Schizosaccharomyces pombe spt4 (Transcription elongation factor spt4) [Q9P7K8]

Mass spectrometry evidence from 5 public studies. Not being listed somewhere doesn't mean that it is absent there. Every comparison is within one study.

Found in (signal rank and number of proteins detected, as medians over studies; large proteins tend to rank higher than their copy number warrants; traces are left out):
• cultured cells | no. 1700 of 3000 (2 studies, 1300 to 2200)

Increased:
• Schizosaccharomyces pombe whole-cell lysates; phosphate-free medium for 8 h vs before starvation: 2×
• Schizosaccharomyces pombe whole-cell lysates; phosphate-free medium for 12 h vs before starvation: 2.5×
• Schizosaccharomyces pombe whole-cell lysates; phosphate-free medium for 24 h vs before starvation: 3×
• culture medium of Schizosaccharomyces pombe cells grown in defined synthetic medium for 12 h; phosphate starvation for 12 h vs phosphate-replete medium: 2.4× (n=3)

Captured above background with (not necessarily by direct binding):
• anti-GFP pull-downs from fission yeast cells; Hap2-GFP pull-down vs untagged control: quantified only in Hap2-GFP bait (n=3)
• anti-HA pull-downs from fission yeast cells; Ino80-3HA pull-down vs untagged control: quantified only in Ino80-HA bait (n=3)